## Mus musculus Trim55 – Tripartite motif-containing 55 [G3X8Y1]

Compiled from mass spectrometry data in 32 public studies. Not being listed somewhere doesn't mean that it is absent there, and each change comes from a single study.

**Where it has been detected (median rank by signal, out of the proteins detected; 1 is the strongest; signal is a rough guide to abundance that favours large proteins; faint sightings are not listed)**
* left atrium — rank 900 of 5500 (1 study)
* quadriceps muscle — rank 830 of 4200 (2 studies, 300 to 1400)
* right atrium — rank 1100 of 5500 (1 study)
* right ventricle — rank 1300 of 5000 (2 studies, 1200 to 1400)
* left ventricle — rank 1400 of 4900 (2 studies, 1100 to 1800)
* heart — rank 1500 of 4100 (22 studies, middle half 1200 to 2000)
* heart infarct border zone — rank 1400 of 2900 (1 study)
* heart left ventricle — rank 2000 of 5100 (2 studies, 1700 to 2400)
* cardiomyocytes — rank 3700 of 5500 (1 study)

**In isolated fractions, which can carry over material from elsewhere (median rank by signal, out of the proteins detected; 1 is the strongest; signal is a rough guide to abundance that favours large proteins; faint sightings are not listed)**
* heart left ventricle, soluble fraction — rank 980 of 3800 (1 study)

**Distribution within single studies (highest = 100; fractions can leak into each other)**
* heart 100

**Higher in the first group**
* ERK inhibitor (24 h) vs DMSO — primary myoblasts isolated from mouse gastrocnemius muscle and expanded in culture — 6.4x (n=3)

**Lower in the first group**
* heterozygous Chchd10 mutant knock-in vs wild type — heart tissue of mice — 1.6x (n=4)

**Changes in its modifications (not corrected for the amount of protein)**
* K12 ubiquitylation (GlyGly on lysine) (G3X8Y1): MuRF1 overexpression vs empty vector control — tibialis anterior muscle of adult C57BL/6 mice electroporated with plasmid — 4.9x higher (n=4)
* K8 ubiquitylation (GlyGly on lysine) (G3X8Y1): MuRF1 overexpression vs empty vector control — tibialis anterior muscle of adult C57BL/6 mice electroporated with plasmid — quantified only in MuRF1 overexpression (n=4)